3-Acetylacetanilide

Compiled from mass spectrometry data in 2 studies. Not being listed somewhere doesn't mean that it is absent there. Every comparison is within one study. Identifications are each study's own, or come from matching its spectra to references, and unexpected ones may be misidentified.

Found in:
- feces (Mus musculus)  1 study
- CD8+ T cells (Mus musculus)  1 study

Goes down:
- feces of female C57BL/6J mice bearing subcutaneous tumors | high-cellulose purified diet vs low-fiber purified diet, both with anti-PD-1 | 2.9-fold (n=6)